Title: iolR HTH-type transcriptional regulator IolR, Bacillus subtilis

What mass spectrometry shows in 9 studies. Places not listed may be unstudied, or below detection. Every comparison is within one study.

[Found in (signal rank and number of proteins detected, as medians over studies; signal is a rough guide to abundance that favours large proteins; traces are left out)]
- cultured cells; #830 of 1700 (5 studies, 650 to 950)
- spores; #870 of 1500 (2 studies, 750 to 1000)
- pellicle biofilm; #1200 of 2500 (1 study)
- spores and germinating cells; #950 of 1500 (1 study)